Sus scrofa Protein kinase C (PRKCQ)

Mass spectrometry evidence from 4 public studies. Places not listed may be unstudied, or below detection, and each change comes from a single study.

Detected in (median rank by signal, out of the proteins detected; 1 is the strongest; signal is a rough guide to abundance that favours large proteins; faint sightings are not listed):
• sperm — rank 540 of 1800 (1 study)
• sperm — rank 740 of 1700 (1 study)
• skeletal muscle — rank 2000 of 3000 (1 study)
• longissimus dorsi muscle — rank 3400 of 5100 (1 study)